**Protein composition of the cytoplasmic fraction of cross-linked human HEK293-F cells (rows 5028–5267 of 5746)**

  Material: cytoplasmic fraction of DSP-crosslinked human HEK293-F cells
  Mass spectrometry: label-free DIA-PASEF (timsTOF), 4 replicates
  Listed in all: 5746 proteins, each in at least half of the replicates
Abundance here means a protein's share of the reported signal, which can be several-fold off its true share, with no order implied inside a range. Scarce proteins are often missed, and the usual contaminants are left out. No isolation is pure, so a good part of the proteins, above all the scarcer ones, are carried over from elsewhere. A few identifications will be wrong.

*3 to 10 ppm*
gene,accession,name,annotated in
ABCB1,P08183,ATP-dependent translocase ABCB1,cell membrane and apical cell membrane
ABCB6,Q9NP58,ATP-binding cassette sub-family B member 6,cell membrane and mitochondrion
ABHD6,Q9BV23,Monoacylglycerol lipase ABHD6,late endosome membrane and lysosome
ABTB3,A6QL63,Ankyrin repeat- and BTB/POZ domain-containing protein 3,membrane
ACOX3,O15254,Peroxisomal acyl-coenzyme A oxidase 3,peroxisome
AGAP1,Q9UPQ3,"Arf-GAP with GTPase, ANK repeat and PH domain-containing protein 1",cytoplasm
AKAP1,Q92667,"A-kinase anchor protein 1, mitochondrial",mitochondrion
ALAD,P13716,Delta-aminolevulinic acid dehydratase,cytoplasm and cytosol
ALAS1,P13196,"5-aminolevulinate synthase, non-specific, mitochondrial",mitochondrion
ALKBH1,Q13686,Nucleic acid dioxygenase ALKBH1,nucleus and mitochondrion
ALKBH3,Q96Q83,Alpha-ketoglutarate-dependent dioxygenase alkB homolog 3,nucleus and cytoplasm
ALKBH8,Q96BT7,tRNA (carboxymethyluridine(34)-5-O)-methyltransferase ALKBH8,cytoplasm and nucleus
ANKRD13A,Q8IZ07,Ankyrin repeat domain-containing protein 13A,cell membrane and late endosome
ANKRD54,Q6NXT1,Ankyrin repeat domain-containing protein 54,nucleus and cytoplasm
ANO10,Q9NW15,Anoctamin-10,cell membrane
ANO6,Q4KMQ2,Anoctamin-6,cell membrane
ANTXR2,P58335,Anthrax toxin receptor 2,cell membrane and endoplasmic reticulum
APC,P25054,Adenomatous polyposis coli protein,cell junction and adherens junction
ARHGAP21,Q5T5U3,Rho GTPase-activating protein 21,Golgi and cell junction
ARNT,P27540,Aryl hydrocarbon receptor nuclear translocator,nucleus
AUH,Q13825,"Methylglutaconyl-CoA hydratase, mitochondrial",mitochondrion
B3GNTL1,Q67FW5,Queuosine-tRNA galactosyltransferase,cytoplasm
BCAM,P50895,Basal cell adhesion molecule,cell membrane
BLOC1S5,Q8TDH9,Biogenesis of lysosome-related organelles complex 1 subunit 5,
BLTP3A,Q6BDS2,Bridge-like lipid transfer protein family member 3A,late endosome
BMP2K,Q9NSY1,BMP-2-inducible protein kinase,nucleus
BOLA1,Q9Y3E2,BolA-like protein 1,mitochondrion
C11orf54,Q9H0W9,Ester hydrolase C11orf54,nucleus and cytoplasm
C7orf25,Q9BPX7,UPF0415 protein C7orf25,
CASP10,Q92851,Caspase-10,
CCDC8,A0A8V8TMN3,Coiled-coil domain containing 8,
CCDC85C,A6NKD9,Coiled-coil domain-containing protein 85C,cell junction and tight junction
CCNYL1,Q8N7R7,Cyclin-Y-like protein 1,cell membrane
CDR2L,Q86X02,Cerebellar degeneration-related protein 2-like,
CEP131,Q9UPN4,Centrosomal protein of 131 kDa,cytoplasm and cytoskeleton
CEP290,O15078,Centrosomal protein of 290 kDa,cytoplasm and cytoskeleton
CERS6,Q6ZMG9,Ceramide synthase 6,endoplasmic reticulum
CFAP97,Q9P2B7,Cilia- and flagella-associated protein 97,
CHKB,Q9Y259,Choline/ethanolamine kinase,
CHTOP,A0AA34QVV3,Chromatin target of PRMT1,
CIAO2B,Q9Y3D0,Cytosolic iron-sulfur assembly component 2B,nucleus and cytoplasm
CKAP2L,Q8IYA6,Cytoskeleton-associated protein 2-like,cytoplasm and cytoskeleton
CLCN5,P51795,H(+)/Cl(-) exchange transporter 5,Golgi and endosome membrane
COG2,Q14746,Conserved oligomeric Golgi complex subunit 2,Golgi
COQ8B,Q96D53,"Atypical kinase COQ8B, mitochondrial",mitochondrion and cytoplasm
CRADD,P78560,Death domain-containing protein CRADD,cytoplasm and nucleus
CRYBG3,Q68DQ2,Very large A-kinase anchor protein,
DAB2IP,Q5VWQ8,Disabled homolog 2-interacting protein,cytoplasm and cell membrane
DAG1,Q14118,Dystroglycan 1,secreted and extracellular space
DBI,P07108,Acyl-CoA-binding protein,endoplasmic reticulum and Golgi
DCAF10,Q5QP82,DDB1- and CUL4-associated factor 10,
DCAF15,Q66K64,DDB1- and CUL4-associated factor 15,
DENND4B,O75064,DENN domain-containing protein 4B,Golgi
DIAPH3,Q9NSV4,Protein diaphanous homolog 3,cytoplasm and nucleus
DIP2A,Q14689,Disco-interacting protein 2 homolog A,cell membrane and mitochondrion
DIP2C,Q9Y2E4,Disco-interacting protein 2 homolog C,
DMXL2,Q8TDJ6,DmX-like protein 2,cytoplasmic vesicle and secretory vesicle
DNAJB12,Q9NXW2,DnaJ homolog subfamily B member 12,endoplasmic reticulum and nucleus
DNMBP,Q6XZF7,Dynamin-binding protein,cytoplasm and Golgi
DPYD,Q12882,Dihydropyrimidine dehydrogenase [NADP(+)],cytoplasm
DTWD2,Q8NBA8,tRNA-uridine aminocarboxypropyltransferase 2,cytoplasm and nucleus
DTX3L,Q8TDB6,E3 ubiquitin-protein ligase DTX3L,cytoplasm and nucleus
DVL1,O14640,Segment polarity protein dishevelled homolog DVL-1,cell membrane and cytoplasm
EFNB1,P98172,Ephrin-B1,cell membrane and membrane raft
ELOVL5,Q9NYP7,Very long chain fatty acid elongase 5,endoplasmic reticulum and cell projection
ESRP2,Q9H6T0,Epithelial splicing regulatory protein 2,nucleus
F8A1,P23610,40-kDa huntingtin-associated protein,cytoplasm and nucleus
FAAP100,Q0VG06,Fanconi anemia core complex-associated protein 100,nucleus
FAHD2B,Q6P2I3,"Oxaloacetate tautomerase FAHD2B, mitochondrial",mitochondrion
FAM83G,A6ND36,Protein FAM83G,cytoplasm and cytosol
FAM8A1,Q9UBU6,Protein FAM8A1,membrane
FANCA,O15360,Fanconi anemia group A protein,nucleus and cytoplasm
FHL2,Q14192,Four and a half LIM domains protein 2,cytoplasm and nucleus
FOXO3B,A0A2Z4LIS9,Forkhead box protein O3B,cytoplasm and cytosol
GALK2,Q01415,N-acetylgalactosamine kinase,
GALNT1,Q10472,Polypeptide N-acetylgalactosaminyltransferase 1,Golgi and secreted
GALT,P07902,Galactose-1-phosphate uridylyltransferase,
GCC1,Q96CN9,GRIP and coiled-coil domain-containing protein 1,cytoplasm and Golgi
GET1,O00258,Guided entry of tail-anchored proteins factor 1,endoplasmic reticulum
GPAT4,Q86UL3,Glycerol-3-phosphate acyltransferase 4,endoplasmic reticulum
GUCY1B1,Q02153,Guanylate cyclase soluble subunit beta-1,cytoplasm
HAUS4,Q9H6D7,HAUS augmin-like complex subunit 4,cytoplasm and cytoskeleton
HDAC7,Q8WUI4,Histone deacetylase 7,nucleus and cytoplasm
HELB,Q8NG08,DNA helicase B,nucleus and cytoplasm
HMMR,O75330,Hyaluronan mediated motility receptor,cell surface and cytoplasm
HOMER3,Q9NSC5,Homer protein homolog 3,cytoplasm and postsynaptic density
HPCAL1,P37235,Hippocalcin-like protein 1,membrane
HPS5,Q9UPZ3,BLOC-2 complex member HPS5,cytoplasm and cytosol
HSP90AB2P,Q58FF8,Putative heat shock protein HSP 90-beta 2,cytoplasm
IFI35,P80217,Interferon-induced 35 kDa protein,cytoplasm and nucleus
IGSF3,O75054,Immunoglobulin superfamily member 3,membrane
IK,Q13123,Protein Red,nucleus and nucleoplasm
INTS2,Q9H0H0,Integrator complex subunit 2,nucleus and cytoplasm
IREB2,P48200,Iron-responsive element-binding protein 2,cytoplasm
ITFG2,Q969R8,KICSTOR complex protein ITFG2,lysosome
ITGA2,P17301,Integrin alpha-2,membrane
KATNAL1,Q9BW62,Katanin p60 ATPase-containing subunit A-like 1,cytoplasm and cytoskeleton
KBTBD11,O94819,Kelch repeat and BTB domain-containing protein 11,
KCTD2,Q14681,BTB/POZ domain-containing protein KCTD2,
KDELR1,P24390,ER lumen protein-retaining receptor 1,Golgi and cytoplasmic vesicle
KDM2A,Q9Y2K7,Lysine-specific demethylase 2A,nucleus and nucleoplasm
KHNYN,O15037,Protein KHNYN,
KIAA0586,Q9BVV6,Protein TALPID3,cytoplasm and cytoskeleton
KIF13A,Q9H1H9,Kinesin-like protein KIF13A,cytoplasm and cytoskeleton
KIF14,Q15058,Kinesin-like protein KIF14,nucleus and cytoplasm
KIF22,Q14807,Kinesin-like protein KIF22,nucleus and cytoplasm
KLHL26,Q53HC5,Kelch-like protein 26,
LAGE3,Q14657,EKC/KEOPS complex subunit LAGE3,cytoplasm and nucleus
LAMA5,O15230,Laminin subunit alpha-5,secreted and extracellular space
LATS1,O95835,Serine/threonine-protein kinase LATS1,cytoplasm and cytoskeleton
LIPT2,A6NK58,"Octanoyl-[acyl-carrier-protein]:protein N-octanoyltransferase LIPT2, mitochondrial",mitochondrion
LMTK2,Q8IWU2,Serine/threonine-protein kinase LMTK2,membrane
LPGAT1,Q92604,Acyl-CoA:lysophosphatidylglycerol acyltransferase 1,endoplasmic reticulum
LRRC14,Q15048,Leucine-rich repeat-containing protein 14,cytoplasm
LRRC4B,Q9NT99,Leucine-rich repeat-containing protein 4B,membrane and presynaptic cell membrane
LYSMD1,Q96S90,LysM and putative peptidoglycan-binding domain-containing protein 1,
MBOAT2,Q6ZWT7,Membrane-bound glycerophospholipid O-acyltransferase 2,endoplasmic reticulum
MED24,O75448,Mediator of RNA polymerase II transcription subunit 24,nucleus
MOCS1,Q9NZB8,Molybdenum cofactor biosynthesis protein 1,
MON1A,Q86VX9,Vacuolar fusion protein MON1 homolog A,
MON1B,Q7L1V2,Vacuolar fusion protein MON1 homolog B,
MRPS33,Q9Y291,Small ribosomal subunit protein mS33,mitochondrion
MTFMT,Q96DP5,"Methionyl-tRNA formyltransferase, mitochondrial",mitochondrion
MTG1,Q9BT17,Mitochondrial ribosome-associated GTPase 1,mitochondrion
NAA40,Q86UY6,N-alpha-acetyltransferase 40,cytoplasm and nucleus
NADK,O95544,NAD kinase,
NAV1,Q8NEY1,Neuron navigator 1,cytoplasm and cytoskeleton
NEK4,P51957,Serine/threonine-protein kinase Nek4,cell projection and cilium
NIP7,Q9Y221,60S ribosome subunit biogenesis protein NIP7 homolog,nucleus and nucleolus
NRBF2,Q96F24,Nuclear receptor-binding factor 2,nucleus and cytoplasm
NTAN1,Q96AB6,Protein N-terminal asparagine amidohydrolase,cytoplasm
NUP153,P49790,Nuclear pore complex protein Nup153,nucleus and nuclear pore complex
NUS1,Q96E22,Dehydrodolichyl diphosphate synthase complex subunit NUS1,endoplasmic reticulum
OIP5,O43482,Protein Mis18-beta,nucleus and chromosome
OTUB2,Q96DC9,Ubiquitin thioesterase OTUB2,
P4HTM,Q9NXG6,Transmembrane prolyl 4-hydroxylase,endoplasmic reticulum
PAAT,Q9H8K7,ATPase PAAT,cytoplasm and mitochondrion
PAPOLG,Q9BWT3,Poly(A) polymerase gamma,nucleus
PARP9,Q8IXQ6,Protein mono-ADP-ribosyltransferase PARP9,cytoplasm and cytosol
PEX13,Q92968,Peroxisomal membrane protein PEX13,peroxisome
PEX16,Q9Y5Y5,Peroxisomal membrane protein PEX16,peroxisome
PHAF1,Q9BSU1,Phagosome assembly factor 1,cytoplasm and preautophagosomal structure
PHF3,Q92576,PHD finger protein 3,
PIGL,Q9Y2B2,N-acetylglucosaminyl-phosphatidylinositol de-N-acetylase,endoplasmic reticulum
PIK3AP1,Q6ZUJ8,Phosphoinositide 3-kinase adapter protein 1,cytoplasm and cell membrane
PLEKHF2,Q9H8W4,Pleckstrin homology domain-containing family F member 2,early endosome membrane and endoplasmic reticulum
POLR2K,P53803,"DNA-directed RNA polymerases I, II, and III subunit RPABC4",nucleus and nucleolus
PPCDC,Q96CD2,Phosphopantothenoylcysteine decarboxylase,
PPM1L,Q5SGD2,Protein phosphatase 1L,membrane
PPP2R5B,Q15173,Serine/threonine-protein phosphatase 2A 56 kDa regulatory subunit beta isoform,cytoplasm
PSRC1,Q6PGN9,Proline/serine-rich coiled-coil protein 1,cytoplasm and cytoskeleton
PTDSS2,Q9BVG9,Phosphatidylserine synthase 2,endoplasmic reticulum
R3HDM1,Q15032,R3H domain-containing protein 1,
R3HDM2,Q9Y2K5,R3H domain-containing protein 2,nucleus
RAB11FIP2,Q7L804,Rab11 family-interacting protein 2,cell projection and phagocytic cup
RACGAP1,Q9H0H5,Rac GTPase-activating protein 1,nucleus and cytoplasm
RBM47,A0AV96,RNA-binding protein 47,nucleus and cytoplasm
RBSN,Q9H1K0,Rabenosyn-5,cell membrane and early endosome membrane
RCAN3,Q9UKA8,Calcipressin-3,
RIC8B,Q9NVN3,Chaperone Ric-8B,cytoplasm and cell cortex
RICTOR,Q6R327,Rapamycin-insensitive companion of mTOR,cell membrane and endoplasmic reticulum
RNASEL,Q05823,2-5A-dependent ribonuclease,cytoplasm and mitochondrion
RNF113A,O15541,E3 ubiquitin-protein ligase RNF113A,nucleus
RPUSD4,Q96CM3,"Pseudouridylate synthase RPUSD4, mitochondrial",mitochondrion and nucleus
RRAS,P10301,Ras-related protein R-Ras,cell membrane
RTL8C,A6ZKI3,Retrotransposon Gag-like protein 8C,
RUFY2,Q8WXA3,RUN and FYVE domain-containing protein 2,nucleus
RYBP,Q8N488,RING1 and YY1-binding protein,nucleus and cytoplasm
SAMD4A,Q9UPU9,Protein Smaug homolog 1,cytoplasm and cell projection
SDE2,Q6IQ49,Splicing regulator SDE2,nucleus and cytoplasm
SEC14L2,O76054,SEC14-like protein 2,cytoplasm and nucleus
SELENOS,Q9BQE4,Selenoprotein S,endoplasmic reticulum and cytoplasm
SESN3,P58005,Sestrin-3,cytoplasm
SETD1A,O15047,Histone-lysine N-methyltransferase SETD1A,nucleus and chromosome
SGK3,Q96BR1,Serine/threonine-protein kinase Sgk3,cytoplasmic vesicle and early endosome
SGPP1,Q9BX95,Sphingosine-1-phosphate phosphatase 1,endoplasmic reticulum and cell membrane
SHARPIN,Q9H0F6,Sharpin,cytoplasm and cytosol
SIPA1,Q96FS4,Signal-induced proliferation-associated protein 1,nucleus and cytoplasm
SLC15A4,Q8N697,Solute carrier family 15 member 4,lysosome and endosome membrane
SLC17A5,Q9NRA2,Sialin,basolateral cell membrane and cytoplasmic vesicle
SLC39A11,Q8N1S5,Zinc transporter ZIP11,cell membrane and nucleus
SLU7,O95391,Pre-mRNA-splicing factor SLU7,nucleus and cytoplasm
SMAD4,Q13485,Mothers against decapentaplegic homolog 4,cytoplasm and nucleus
SMYD2,Q9NRG4,N-lysine methyltransferase SMYD2,cytoplasm and cytosol
SMYD4,Q8IYR2,Protein-lysine N-methyltransferase SMYD4,nucleus and cytoplasm
SNAP47,Q5SQN1,Synaptosomal-associated protein 47,endomembrane system and cytoplasm
SNX11,Q9Y5W9,Sorting nexin-11,cell membrane and endosome
SNX14,Q9Y5W7,Sorting nexin-14,lysosome and late endosome membrane
SON,P18583,Protein SON,nucleus
SORCS1,Q8WY21,VPS10 domain-containing receptor SorCS1,membrane
SPATS2,Q86XZ4,Spermatogenesis-associated serine-rich protein 2,cytoplasm
SRBD1,Q8N5C6,S1 RNA-binding domain-containing protein 1,
STARD10,Q9Y365,START domain-containing protein 10,cell projection and cilium
STK25,O00506,Serine/threonine-protein kinase 25,cytoplasm and Golgi
STMN3,Q9NZ72,Stathmin-3,Golgi and cell projection
STX3,Q13277,Syntaxin-3,apical cell membrane and nucleus
STXBP6,Q8NFX7,Syntaxin-binding protein 6,cytoplasm and membrane
STYX,Q8WUJ0,Serine/threonine/tyrosine-interacting protein,nucleus and cytoplasm
SUZ12,Q15022,Polycomb protein SUZ12,nucleus
TAF8,Q7Z7C8,Transcription initiation factor TFIID subunit 8,nucleus and cytoplasm
TAP1,Q03518,Antigen peptide transporter 1,endoplasmic reticulum
TBC1D25,Q3MII6,TBC1 domain family member 25,cytoplasm and cytoplasmic vesicle
TCTN3,Q6NUS6,Tectonic-3,membrane
TECPR2,O15040,Tectonin beta-propeller repeat-containing protein 2,
TEX10,Q9NXF1,Testis-expressed protein 10,nucleus and nucleoplasm
THRAP3,Q9Y2W1,Thyroid hormone receptor-associated protein 3,nucleus and nucleoplasm
TIMM8B,Q9Y5J9,Mitochondrial import inner membrane translocase subunit Tim8 B,mitochondrion
TMBIM6,P55061,Bax inhibitor 1,endoplasmic reticulum
TMED3,Q9Y3Q3,Transmembrane emp24 domain-containing protein 3,endoplasmic reticulum and Golgi
TMEM115,Q12893,Transmembrane protein 115,Golgi
TMEM129,A0AVI4,E3 ubiquitin-protein ligase TM129,endoplasmic reticulum
TMEM41A,Q96HV5,Transmembrane protein 41A,membrane
TMF1,P82094,TATA element modulatory factor,cytoplasm and nucleus
TPRG1L,Q5T0D9,Tumor protein p63-regulated gene 1-like protein,cytoplasmic vesicle and secretory vesicle
TRIM24,O15164,Transcription intermediary factor 1-alpha,nucleus and cytoplasm
TRIM4,Q9C037,E3 ubiquitin-protein ligase TRIM4,cytoplasm
TRIM56,Q9BRZ2,E3 ubiquitin-protein ligase TRIM56,cytoplasm
TSR3,Q9UJK0,18S rRNA aminocarboxypropyltransferase,cytoplasm
TTC8,A0A0C4DGX9,Tetratricopeptide repeat protein 8,
UEVLD,Q8IX04,Ubiquitin-conjugating enzyme E2 variant 3,
USE1,Q9NZ43,Vesicle transport protein USE1,endoplasmic reticulum
USP33,Q8TEY7,Ubiquitin carboxyl-terminal hydrolase 33,cytoplasm and perinuclear region
VAV2,P52735,Guanine nucleotide exchange factor VAV2,
VEZT,Q9HBM0,Vezatin,cell membrane and cell projection
VPS13A,Q96RL7,Intermembrane lipid transfer protein VPS13A,mitochondrion and endoplasmic reticulum
VPS39,Q96JC1,Vam6/Vps39-like protein,cytoplasm and lysosome
VPS41,P49754,Vacuolar protein sorting-associated protein 41 homolog,endosome membrane and late endosome membrane
WDFY3,Q8IZQ1,WD repeat and FYVE domain-containing protein 3,nucleus and cytoplasm
WDR19,Q8NEZ3,WD repeat-containing protein 19,cell projection and cilium
WDR24,Q96S15,GATOR2 complex protein WDR24,lysosome
WDR35,Q9P2L0,WD repeat-containing protein 35,cytoplasm and cytoskeleton
WEE1,P30291,Wee1-like protein kinase,nucleus
WIZ,A0A669KAV7,Protein Wiz,
XPC,Q01831,DNA repair protein complementing XP-C cells,nucleus and chromosome
ZCRB1,Q8TBF4,Zinc finger CCHC-type and RNA-binding motif-containing protein 1,nucleus and nucleoplasm
ZER1,Q7Z7L7,Protein zer-1 homolog,
ZFYVE9,O95405,Zinc finger FYVE domain-containing protein 9,cytoplasm and early endosome membrane
ZNF503,Q96F45,Zinc finger protein 503,nucleus
ZNF574,Q6ZN55,Zinc finger protein 574,nucleus
ZNHIT6,Q9NWK9,Box C/D snoRNA protein 1,